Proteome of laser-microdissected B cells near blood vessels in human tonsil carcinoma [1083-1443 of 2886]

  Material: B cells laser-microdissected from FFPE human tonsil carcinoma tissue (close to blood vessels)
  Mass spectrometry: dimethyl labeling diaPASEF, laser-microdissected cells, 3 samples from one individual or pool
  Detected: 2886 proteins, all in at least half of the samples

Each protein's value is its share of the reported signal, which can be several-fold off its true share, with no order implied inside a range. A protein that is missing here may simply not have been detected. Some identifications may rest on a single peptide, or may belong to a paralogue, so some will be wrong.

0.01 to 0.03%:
  Alanine--tRNA ligase, cytoplasmic (AARS1)
  Alanyl-tRNA editing protein Aarsd1 (AARSD1)
  Very long-chain specific acyl-CoA dehydrogenase, mitochondrial (ACADVL)
  Apoptotic chromatin condensation inducer in the nucleus (ACIN1)
  Acyl-coenzyme A thioesterase 2, mitochondrial (ACOT2/ACOT1)
  Low molecular weight phosphotyrosine protein phosphatase (ACP1)
  Adenosine deaminase 2 (ADA2)
  Acylglycerol kinase, mitochondrial (AGK)
  Protein argonaute-2 (AGO2)
  Neuroblast differentiation-associated protein AHNAK (AHNAK)
  Axin interactor, dorsalization-associated protein (AIDA)
  Aminoacyl tRNA synthase complex-interacting multifunctional protein 1 (AIMP1)
  AH receptor-interacting protein (AIP)
  Aldo-keto reductase family 1 member C1 (AKR1C1)
  Methylmalonate-semialdehyde/malonate-semialdehyde dehydrogenase [acylating], mitochondrial (ALDH6A1)
  Acidic leucine-rich nuclear phosphoprotein 32 family member A (ANP32A)
  AP-1 complex subunit beta-1 (AP1B1)
  AP-1 complex subunit gamma-1 (AP1G1)
  AP-2 complex subunit alpha-1 (AP2A1)
  Apolipoprotein A-IV (APOA4)
  DNA dC->dU-editing enzyme APOBEC-3G (APOBEC3G)
  DCC-interacting protein 13-beta (APPL2)
  Coatomer subunit delta (ARCN1)
  Arginine and glutamate-rich protein 1 (ARGLU1)
  Rho GTPase-activating protein 1 (ARHGAP1)
  ATPase family AAA domain-containing protein 3A (ATAD3A)
  Autophagy-related protein 9A (ATG9A)
  Atlastin-3 (ATL3)
  Sodium/potassium-transporting ATPase subunit alpha-1 (ATP1A1)
  ATP synthase F(1) complex subunit delta, mitochondrial (ATP5F1D)
  ATP synthase peripheral stalk subunit F6, mitochondrial (ATP5PF)
  V-type proton ATPase subunit E 1 (ATP6V1E1)
  Large proline-rich protein BAG6 (BAG6)
  Complement C1q subcomponent subunit C (C1QC)
  Complement C3 (C3)
  Calcyclin-binding protein (CACYBP)
  Calumenin (CALU)
  Caprin-1 (CAPRIN1)
  Carbonyl reductase [NADPH] 3 (CBR3)
  Chromobox protein homolog 3 (CBX3)
  Cell division cycle and apoptosis regulator protein 1 (CCAR1)
  Coiled-coil domain-containing protein 12 (CCDC12)
  T-complex protein 1 subunit gamma (CCT3)
  Cell division control protein 42 homolog (CDC42)
  Cyclin-dependent kinase inhibitor 2A (CDKN2A)
  Cadherin EGF LAG seven-pass G-type receptor 1 (CELSR1)
  Major centromere autoantigen B (CENPB)
  Chromodomain-helicase-DNA-binding protein 4 (CHD4)
  Calcineurin B homologous protein 1 (CHP1)
  CDGSH iron-sulfur domain-containing protein 2 (CISD2)
  Chloride intracellular channel protein 2 (CLIC2)
  Chloride intracellular channel protein 4 (CLIC4)
  CAP-Gly domain-containing linker protein 1 (CLIP1)
  Clathrin light chain B (CLTB)
  N-acylneuraminate cytidylyltransferase (CMAS)
  CCR4-NOT transcription complex subunit 2 (CNOT2)
  Collagen alpha-1(XII) chain (COL12A1)
  Collagen alpha-1(XV) chain (COL15A1)
  Collagen alpha-1(IV) chain (COL4A1)
  Collagen alpha-1(VII) chain (COL7A1)
  Coatomer subunit beta (COPB1)
  Coatomer subunit beta' (COPB2)
  C-terminal-binding protein 2 (CTBP2)
  Catenin delta-1 (CTNND1)
  Cullin-4A (CUL4A)
  Protein CutA (CUTA)
  NADPH oxidase 2 (CYBB)
  Cytoplasmic FMR1-interacting protein 1 (CYFIP1)
  DNA damage-binding protein 1 (DDB1)
  ATP-dependent RNA helicase DDX1 (DDX1)
  Probable ATP-dependent RNA helicase DDX20 (DDX20)
  Nucleolar RNA helicase 2 (DDX21)
  Probable ATP-dependent RNA helicase DDX23 (DDX23)
  Probable ATP-dependent RNA helicase DDX27 (DDX27)
  ATP-dependent RNA helicase DDX39A (DDX39A)
  ATP-dependent RNA helicase DDX3X (DDX3X)
  ATP-dependent RNA helicase DDX42 (DDX42)
  Probable ATP-dependent RNA helicase DDX46 (DDX46)
  Probable ATP-dependent RNA helicase DDX47 (DDX47)
  Pre-mRNA-splicing factor ATP-dependent RNA helicase PRP16 (DHX38)
  Protein diaphanous homolog 1 (DIAPH1)
  H/ACA ribonucleoprotein complex subunit DKC1 (DKC1)
  Dihydrolipoyl dehydrogenase, mitochondrial (DLD)
  DNA methyltransferase 1-associated protein 1 (DMAP1)
  DnaJ homolog subfamily A member 2 (DNAJA2)
  DnaJ homolog subfamily B member 11 (DNAJB11)
  Dedicator of cytokinesis protein 8 (DOCK8)
  Dipeptidyl peptidase 3 (DPP3)
  Dipeptidyl peptidase 2 (DPP7)
  Desmoglein-2 (DSG2)
  Cytoplasmic dynein 1 heavy chain 1 (DYNC1H1)
  EGF-containing fibulin-like extracellular matrix protein 1 (EFEMP1)
  EF-hand domain-containing protein D2 (EFHD2)
  Interferon-induced, double-stranded RNA-activated protein kinase (EIF2AK2)
  Eukaryotic translation initiation factor 2 subunit 2 (EIF2S2)
  Eukaryotic translation initiation factor 2 subunit 3 (EIF2S3)
  Eukaryotic translation initiation factor 3 subunit I (EIF3I)
  Eukaryotic initiation factor 4A-II (EIF4A2)
  Eukaryotic translation initiation factor 5 (EIF5)
  Elongin-B (ELOB)
  ER membrane protein complex subunit 6 (EMC6)
  Enolase-phosphatase E1 (ENOPH1)
  Epiplakin (EPPK1)
  Epidermal growth factor receptor substrate 15 (EPS15)
  Endoplasmic reticulum aminopeptidase 1 (ERAP1)
  Erlin-1 (ERLIN1)
  Extended synaptotagmin-1 (ESYT1)
  Exosome complex component RRP43 (EXOSC8)
  Protein FAM107B (FAM107B)
  Constitutive coactivator of PPAR-gamma-like protein 1 (FAM120A)
  Phenylalanine--tRNA ligase alpha subunit (FARSA)
  Fibulin-2 (FBLN2)
  Fructose-1,6-bisphosphatase 1 (FBP1)
  Fibrinogen alpha chain (FGA)
  Peptidyl-prolyl cis-trans isomerase FKBP8 (FKBP8)
  Protein flightless-1 homolog (FLII)
  Filamin-B (FLNB)
  Formin-binding protein 4 (FNBP4)
  Fascin (FSCN1)
  1,4-alpha-glucan-branching enzyme (GBE1)
  Guanylate-binding protein 1 (GBP1)
  Guanylate-binding protein 4 (GBP4)
  Vitamin D-binding protein (GC)
  Glutamine--fructose-6-phosphate aminotransferase [isomerizing] 1 (GFPT1)
  ADP-ribosylation factor-binding protein GGA2 (GGA2)
  Glutathione hydrolase 5 proenzyme (GGT5)
  Guanine nucleotide-binding protein G(i) subunit alpha-3 (GNAI3)
  Guanine nucleotide-binding protein G(I)/G(S)/G(O) subunit gamma-7 (GNG7)
  Aspartate aminotransferase, cytoplasmic (GOT1)
  Glycerol-3-phosphate dehydrogenase, mitochondrial (GPD2)
  Beta-adrenergic receptor kinase 1 (GRK2)
  GrpE protein homolog 1, mitochondrial (GRPEL1)
  Histone H2B type 1-A (H2BC1)
  Putative histone H2B type 2-C (H2BC20P/H2BC19P)
  GDH/6PGL endoplasmic bifunctional protein (H6PD)
  HCLS1-associated protein X-1 (HAX1)
  Hemoglobin subunit gamma-2 (HBG2)
  Hepatoma-derived growth factor (HDGF)
  Haloacid dehalogenase-like hydrolase domain-containing protein 2 (HDHD2)
  Heterogeneous nuclear ribonucleoprotein A0 (HNRNPA0)
  Heterogeneous nuclear ribonucleoprotein A3 (HNRNPA3)
  Protein Hook homolog 3 (HOOK3)
  Hypoxanthine-guanine phosphoribosyltransferase (HPRT1)
  Peroxisomal multifunctional enzyme type 2 (HSD17B4)
  Heat shock-related 70 kDa protein 2 (HSPA2)
  Heat shock 70 kDa protein 4L (HSPA4L)
  17S U2 SnRNP complex component HTATSF1 (HTATSF1)
  Isoleucine--tRNA ligase, cytoplasmic (IARS1)
  Immunoglobulin heavy variable 1-2 (IGHV1-2)
  Immunoglobulin lambda variable 1-51 (IGLV1-51)
  Interleukin-18 (IL18)
  Inosine-5'-monophosphate dehydrogenase 2 (IMPDH2)
  Iron-sulfur cluster assembly 2 homolog, mitochondrial (ISCA2)
  Isochorismatase domain-containing protein 1 (ISOC1)
  Integrin beta-1 (ITGB1)
  Inter-alpha-trypsin inhibitor heavy chain H2 (ITIH2)
  Inosine triphosphate pyrophosphatase (ITPA)
  Lysine--tRNA ligase (KARS1)
  Sickle tail protein homolog (KIAA1217)
  Kinesin-1 heavy chain (KIF5B)
  Kinesin light chain 3 (KLC3)
  Kininogen-1 (KNG1)
  Importin subunit alpha-4 (KPNA3)
  GTPase KRas (KRAS)
  Keratin, type I cytoskeletal 15 (KRT15)
  Laminin subunit beta-1 (LAMB1)
  Ragulator complex protein LAMTOR3 (LAMTOR3)
  Galectin-3-binding protein (LGALS3BP)
  Galectin-9 (LGALS9)
  Vesicular integral-membrane protein VIP36 (LMAN2)
  Lipopolysaccharide-responsive and beige-like anchor protein (LRBA)
  Leucine-rich repeat-containing protein 47 (LRRC47)
  U6 snRNA-associated Sm-like protein LSm6 (LSM6)
  U6 snRNA-associated Sm-like protein LSm7 (LSM7)
  Luc7-like protein 3 (LUC7L3)
  Latexin (LXN)
  Microtubule-associated protein 1S (MAP1S)
  MAU2 chromatid cohesion factor homolog (MAU2)
  Methyl-CpG-binding domain protein 2 (MBD2)
  DNA replication licensing factor MCM3 (MCM3)
  DNA replication licensing factor MCM7 (MCM7)
  Mini-chromosome maintenance complex-binding protein (MCMBP)
  Methyl-CpG-binding protein 2 (MECP2)
  Ribosome assembly protein METTL17, mitochondrial (METTL17)
  Matrix metalloproteinase-9 (MMP9)
  Mannosyl-oligosaccharide glucosidase (MOGS)
  Double-strand break repair protein MRE11 (MRE11)
  Large ribosomal subunit protein bL21m (MRPL21)
  Small ribosomal subunit protein mS31 (MRPS31)
  mRNA turnover protein 4 homolog (MRTO4)
  Myosin-10 (MYH10)
  Nicotinamide phosphoribosyltransferase (NAMPT)
  Nuclear cap-binding protein subunit 3 (NCBP3)
  Neutrophil cytosol factor 4 (NCF4)
  Nck-associated protein 1-like (NCKAP1L)
  Nicastrin (NCSTN)
  NADH dehydrogenase [ubiquinone] 1 alpha subcomplex subunit 13 (NDUFA13)
  NADH dehydrogenase [ubiquinone] 1 alpha subcomplex subunit 9, mitochondrial (NDUFA9)
  Serine/threonine-protein kinase Nek9 (NEK9)
  Negative elongation factor B (NELFB)
  Nuclear factor NF-kappa-B p100 subunit (NFKB2)
  NIF3-like protein 1 (NIF3L1)
  Notchless protein homolog 1 (NLE1)
  Glycylpeptide N-tetradecanoyltransferase 1 (NMT1)
  NAD(P) transhydrogenase, mitochondrial (NNT)
  Nucleolar and coiled-body phosphoprotein 1 (NOLC1)
  Nucleolar protein 58 (NOP58)
  Cytosolic 5'-nucleotidase 3A (NT5C3A)
  Nucleobindin-2 (NUCB2)
  NudC domain-containing protein 2 (NUDCD2)
  ADP-sugar pyrophosphatase (NUDT5)
  Nuclear pore complex protein Nup153 (NUP153)
  Nuclear pore complex protein Nup155 (NUP155)
  Nuclear pore complex protein Nup85 (NUP85)
  Nuclear pore complex protein Nup93 (NUP93)
  Olfactomedin-like protein 1 (OLFML1)
  Oxysterol-binding protein 1 (OSBP)
  Oxysterol-binding protein-related protein 9 (OSBPL9)
  Polyadenylate-binding protein 4 (PABPC4)
  Pterin-4-alpha-carbinolamine dehydratase (PCBD1)
  Propionyl-CoA carboxylase beta chain, mitochondrial (PCCB)
  Protein RRP5 homolog (PDCD11)
  Pyruvate dehydrogenase protein X component, mitochondrial (PDHX)
  [Pyruvate dehydrogenase (acetyl-transferring)] kinase isozyme 3, mitochondrial (PDK3)
  PDZ and LIM domain protein 5 (PDLIM5)
  Sister chromatid cohesion protein PDS5 homolog B (PDS5B)
  Pyridoxal kinase (PDXK)
  Phosphoribosylformylglycinamidine synthase (PFAS)
  Phosphatidylinositol 3-kinase regulatory subunit alpha (PIK3R1)
  Phosphoinositide 3-kinase regulatory subunit 4 (PIK3R4)
  Serine/threonine-protein kinase N2 (PKN2)
  Perilipin-3 (PLIN3)
  Phosphomannomutase 2 (PMM2)
  Phosphomevalonate kinase (PMVK)
  DNA-directed RNA polymerases I and III subunit RPAC2 (POLR1D)
  Phosphopantothenate--cysteine ligase (PPCS)
  Periplakin (PPL)
  Protein phosphatase 1 regulatory subunit 12A (PPP1R12A)
  Neurabin-2 (PPP1R9B/PPP1R9A)
  Serine/threonine-protein phosphatase 2A 65 kDa regulatory subunit A alpha isoform (PPP2R1A)
  Peptidylprolyl isomerase domain and WD repeat-containing protein 1 (PPWD1)
  Protein kinase C beta type (PRKCB)
  Pre-mRNA-processing factor 40 homolog A (PRPF40A)
  Phosphoribosyl pyrophosphate synthase-associated protein 2 (PRPSAP2)
  Peroxiredoxin-like 2A (PRXL2A)
  Proteasome subunit beta type-4 (PSMB4)
  26S proteasome regulatory subunit 7 (PSMC2)
  26S proteasome regulatory subunit 6A (PSMC3)
  26S proteasome non-ATPase regulatory subunit 1 (PSMD1)
  26S proteasome non-ATPase regulatory subunit 11 (PSMD11)
  26S proteasome non-ATPase regulatory subunit 13 (PSMD13)
  26S proteasome non-ATPase regulatory subunit 8 (PSMD8)
  Glycogen phosphorylase, brain form (PYGB)
  Partner of Y14 and mago (PYM1)
  Queuosine 5'-phosphate N-glycosylase/hydrolase (QNG1)
  Ras-related protein Rab-13 (RAB13)
  Ras-related protein Rab-14 (RAB14)
  Ras-related protein Rab-31 (RAB31)
  Ras-related protein Rab-4A (RAB4A)
  Ras-related protein Rab-5A (RAB5A)
  Double-strand-break repair protein rad21 homolog (RAD21)
  RNA-binding protein 15 (RBM15)
  Regulator of chromosome condensation (RCC1)
  Reticulocalbin-1 (RCN1)
  N-acylglucosamine 2-epimerase (RENBP)
  Reticulophagy regulator 3 (RETREG3)
  Regulator of microtubule dynamics protein 3 (RMDN3)
  Protein XRP2 (RP2)
  Large ribosomal subunit protein uL1 (RPL10A)
  Large ribosomal subunit protein eL15 (RPL15)
  Large ribosomal subunit protein eL33 (RPL35A)
  Large ribosomal subunit protein uL30 (RPL7)
  Large ribosomal subunit protein uL2 (RPL8)
  Small ribosomal subunit protein uS8 (RPS15A)
  Small ribosomal subunit protein eS7 (RPS7)
  Small ribosomal subunit protein uS4 (RPS9)
  Runt-related transcription factor 1 (RUNX1)
  RWD domain-containing protein 4 (RWDD4)
  Protein S100-A11 (S100A11)
  Protein S100-A2 (S100A2)
  Protein S100-P (S100P)
  SAP domain-containing ribonucleoprotein (SARNP)
  Serine--tRNA ligase, cytoplasmic (SARS1)
  Spliceosome associated factor 3, U4/U6 recycling protein (SART3)
  Splicing factor, arginine/serine-rich 19 (SCAF1)
  SR-related and CTD-associated factor 4 (SCAF4)
  Secretory carrier-associated membrane protein 3 (SCAMP3)
  Succinate dehydrogenase [ubiquinone] iron-sulfur subunit, mitochondrial (SDHB)
  Signal peptidase complex catalytic subunit SEC11C (SEC11C)
  Protein transport protein Sec24C (SEC24C)
  Thyroxine-binding globulin (SERPINA7)
  Serpin B3 (SERPINB3)
  Splicing factor 1 (SF1)
  Splicing factor 3A subunit 3 (SF3A3)
  Splicing factor 3B subunit 1 (SF3B1)
  Adapter SH3BGRL (SH3BGRL)
  Serine hydroxymethyltransferase, cytosolic (SHMT1)
  NAD-dependent protein deacylase sirtuin-5, mitochondrial (SIRT5)
  Amino acid transporter heavy chain SLC3A2 (SLC3A2)
  SWI/SNF-related matrix-associated actin-dependent regulator of chromatin subfamily A member 2 (SMARCA2)
  SWI/SNF complex subunit SMARCC2 (SMARCC2)
  SWI/SNF-related matrix-associated actin-dependent regulator of chromatin subfamily D member 2 (SMARCD2)
  WD40 repeat-containing protein SMU1 (SMU1)
  U2 small nuclear ribonucleoprotein A' (SNRPA1)
  Small nuclear ribonucleoprotein Sm D2 (SNRPD2)
  Sorting nexin-17 (SNX17)
  Spectrin alpha chain, non-erythrocytic 1 (SPTAN1)
  Spectrin beta chain, non-erythrocytic 1 (SPTBN1)
  Sequestosome-1 (SQSTM1)
  Signal recognition particle 14 kDa protein (SRP14)
  Serrate RNA effector molecule homolog (SRRT)
  Serine/arginine-rich splicing factor 1 (SRSF1)
  Serine/arginine-rich splicing factor 10 (SRSF10)
  Serine/arginine-rich splicing factor 5 (SRSF5)
  Translocon-associated protein subunit alpha (SSR1)
  FACT complex subunit SSRP1 (SSRP1)
  Signal transducer and activator of transcription 5A (STAT5A)
  Stomatin-like protein 2, mitochondrial (STOML2)
  Dolichyl-diphosphooligosaccharide--protein glycosyltransferase subunit STT3A (STT3A)
  SUN domain-containing protein 1 (SUN1)
  Transcription elongation factor SPT5 (SUPT5H)
  Transcription factor A, mitochondrial (TFAM)
  Thy-1 membrane glycoprotein (THY1)
  Fructose-2,6-bisphosphatase TIGAR (TIGAR)
  Triokinase/FMN cyclase (TKFC)
  Translation machinery-associated protein 7 (TMA7)
  Transmembrane protein 43 (TMEM43)
  Tropomodulin-3 (TMOD3)
  Thioredoxin-related transmembrane protein 1 (TMX1)
  Tumor necrosis factor alpha-induced protein 8 (TNFAIP8)
  Tenascin-X (TNXB)
  DNA topoisomerase 2-alpha (TOP2A)
  EKC/KEOPS complex subunit TP53RK (TP53RK)
  Tropomyosin beta chain (TPM2)
  E3 ubiquitin-protein ligase TRIM22 (TRIM22)
  E3 ubiquitin/ISG15 ligase TRIM25 (TRIM25)
  tRNA (guanine(26)-N(2))-dimethyltransferase (TRMT1)
  Elongation factor Ts, mitochondrial (TSFM)
  Tumor susceptibility gene 101 protein (TSG101)
  Nucleolar transcription factor 1 (UBTF)
  UBX domain-containing protein 4 (UBXN4)
  Ubiquitin carboxyl-terminal hydrolase isozyme L5 (UCHL5)
  UDP-glucose 6-dehydrogenase (UGDH)
  Unhealthy ribosome biogenesis protein 2 homolog (URB2)
  General vesicular transport factor p115 (USO1)
  Ubiquitin carboxyl-terminal hydrolase 15 (USP15)
  Ubiquitin carboxyl-terminal hydrolase 39 (USP39)
  Vesicle-associated membrane protein-associated protein A (VAPA)
  Vasodilator-stimulated phosphoprotein (VASP)
  Proto-oncogene vav (VAV1)
  Vacuolar protein sorting-associated protein 16 homolog (VPS16)
  Vacuolar protein sorting-associated protein 35 (VPS35)
  von Willebrand factor A domain-containing protein 1 (VWA1)
  Actin nucleation-promoting factor WAS (WAS)
  WD repeat and FYVE domain-containing protein 1 (WDFY1)
  WD repeat-containing protein 11 (WDR11)
  WD repeat-containing protein 44 (WDR44)
  WAS/WASL-interacting protein family member 1 (WIPF1)
  5'-3' exoribonuclease 2 (XRN2)
  CAAX prenyl protease 1 homolog (ZMPSTE24)
  Zyxin (ZYX)